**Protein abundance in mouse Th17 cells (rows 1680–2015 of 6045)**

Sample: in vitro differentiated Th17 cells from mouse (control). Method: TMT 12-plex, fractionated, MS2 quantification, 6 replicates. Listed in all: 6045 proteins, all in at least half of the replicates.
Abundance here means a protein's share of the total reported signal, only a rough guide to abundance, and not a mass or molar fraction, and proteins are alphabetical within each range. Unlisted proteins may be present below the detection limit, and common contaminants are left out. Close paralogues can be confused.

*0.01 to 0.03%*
  Aars2
  Aatf
  Abcc1
  Abcc4
  Abcf2
  Abi3
  Ablim1
  Acad9
  Acap2
  Acox3
  Acss2
  Actl6a
  Adk
  Adprh
  Adrm1
  Afg2a
  Afg3l1
  Agk
  Ak3
  Alcam
  Aldh1b1
  Aldh6a1
  Aldh7a1
  Aldoc
  Anapc7
  Ankhd1
  Ankrd17
  Ano10
  Anp32e
  Arfgef1
  Arhgap1
  Arhgap25
  Arhgap9
  Arhgdib
  Arid2
  Arih1
  Arl6ip5
  Arpc5l
  Ascc3
  Asl
  Atg7
  Atp1b3
  Atp6v1e1
  Aurkb
  Baiap2
  Baz2a
  Baz2b
  Bcas2
  Bicd2
  Bin2
  Brd2
  Bsg
  Bub3
  Bysl
  Capg
  Capns1
  Capza1
  Carm1
  Ccdc51
  Ccnb1
  Cd247
  Cd84
  Cdc23
  Cdca5
  Cdk9
  Cep162
  Cep350
  Cep63
  Cert1
  Chd1
  Chordc1
  Ckap4
  Clns1a
  Clpb
  Cnot2
  Cog3
  Copb1
  Cops3
  Cops6
  Coro2a
  Cotl1
  Cox5a
  Ctcf
  Cyb5r3
  Dap3
  Dars2
  Dctn4
  Ddi2
  Ddx10
  Ddx31
  Dglucy
  Dhrs1
  Dis3l2
  Dlg1
  Dmxl1
  Dnajb6
  Dnajc10
  Dnpep
  Dnttip1
  Dpf2
  E2f4
  Echdc1
  Eci1
  Eci2
  Edc3
  Eed
  Egln1
  Ehmt2
  Eif1ax
  Eif2a
  Eif3i
  Eif4enif1
  Eps15l1
  Erc1
  Exoc4
  Fastkd2
  Fbxo28
  Fhl3
  Fhod1
  Fryl
  Fyn
  Gatm
  Gimap3
  Git1
  Glmn
  Glrx3
  Glyr1
  Gm15800
  Gnptab
  Gphn
  Gps1
  Grhpr
  Gtf2f1
  Hccs
  Hddc2
  Heatr3
  Heatr5b
  Hivep1
  Hltf
  Hmgcs1
  Hnrnpdl
  Hnrnpll
  Hsd17b10
  Hsph1
  Htatip2
  Idh1
  Idh2
  Ifi47
  Igf1r
  Il21r
  Ilf2
  Impa1
  Ints2
  Itga3
  Jmjd1c
  Junb
  Kdm5c
  Kmt2d
  Lag3
  Ldlrap1
  Lgals7
  Lnpk
  Man2a1
  Map2k2
  Mccc1
  Mcu
  Med1
  Med12
  Mpp1
  Mrps35
  Mrto4
  Msh3
  Mtx1
  Myh10
  Nab1
  Napa
  Nbeal2
  Nbn
  Ncapd3
  Ndrg1
  Ndufa3
  Ndufa4
  Ndufa5
  Ndufaf1
  Ndufs2
  Nek9
  Nfrkb
  Ngdn
  Nmt1
  Nol10
  Nop10
  Nup58
  Nup88
  Osgep
  Oxct1
  Oxnad1
  Pacsin2
  Pafah1b3
  Parp10
  Parp9
  Pbdc1
  Pbk
  Pcyt2
  Pdap1
  Pdcd10
  Pde12
  Pdhx
  Pdp1
  Pgp
  Phf2
  Phrf1
  Pigt
  Pip4k2b
  Pitpnb
  Plch1
  Pld3
  Pnp
  Pold3
  Polr1g
  Ppif
  Ppm1b
  Ppm1g
  Ppp2r5d
  Ppp5c
  Prep
  Prpf19
  Psmd14
  Ptges3
  Rab10
  Rab1a
  Rab7a
  Rabgap1
  Rabgap1l
  Rad21
  Rap1a
  Rasa4
  Rbl1
  Rbm12
  Rbm7
  Rcor1
  Rel
  Rela
  Rhog
  Riok1
  Ripk1
  Rnpep
  Rock2
  Rpf1
  Rpl34
  Rpl36a
  Rrp1
  Rufy1
  Sap30bp
  Sbds
  Sdad1
  Sec24c
  Sec61a1
  Sec61b
  Setdb1
  Sgo2a
  Shoc2
  Sipa1
  Slc25a20
  Slc4a1ap
  Slc7a5
  Slmap
  Smarcb1
  Smndc1
  Smpd4
  Snap29
  Snx18
  Spdl1
  Spr
  Sptlc1
  Srbd1
  Srcap
  Srfbp1
  Ssbp1
  St6gal1
  Stim1
  Stk39
  Stoml2
  Strbp
  Stx11
  Stx4
  Suclg1
  Supv3l1
  Swap70
  Syf2
  Syne2
  Taf1
  Tax1bp1
  Tbc1d10b
  Tbcb
  Tex2
  Thoc7
  Tm9sf2
  Tmed10
  Tmed2
  Tmx3
  Tnfaip8
  Tox4
  Tpm1
  Traf3ip3
  Trappc8
  Triobp
  Trip10
  Tsnax
  Ttc13
  Ttf2
  Ttll12
  Tut7
  Txn
  Txnl1
  U2af1
  Ubap2
  Ube3a
  Ubiad1
  Ubqln1
  Ubxn4
  Ubxn7
  Ufl1
  Ugp2
  Usp24
  Usp36
  Usp5
  Vps33a
  Vps4b
  Vps50
  Xpo7
  Zbp1
  Zc3h7b
  Zmat2
  Zmpste24
  Zmym4
  Zpr1